**yuxO Putative esterase ComA2 in Bacillus subtilis**

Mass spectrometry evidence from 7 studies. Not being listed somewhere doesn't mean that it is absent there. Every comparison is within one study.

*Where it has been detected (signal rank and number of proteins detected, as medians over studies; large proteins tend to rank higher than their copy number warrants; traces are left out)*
* spores and germinating cells	rank 810 of 1500 (1 study)
* cultured cells	rank 970 of 1700 (5 studies, 640 to 1100)
* pellicle biofilm	rank 1500 of 2500 (1 study)

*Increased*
* 32 h vs 8 h of biofilm growth — pellicle biofilm of Bacillus subtilis NCIB 3610 — 1.7-fold (n=3)